# Xenopus tropicalis Vasodilator-stimulated phosphoprotein (vasp)

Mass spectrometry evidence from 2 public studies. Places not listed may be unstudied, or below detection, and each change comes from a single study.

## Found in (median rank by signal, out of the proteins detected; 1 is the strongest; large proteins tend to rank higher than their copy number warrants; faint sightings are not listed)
toe tip  rank 1100 of 2300 (1 study)
back skin  rank 1200 of 2100 (1 study)
toe tip with claw  rank 1300 of 2100 (1 study)
embryo  rank 1300 of 1900 (1 study)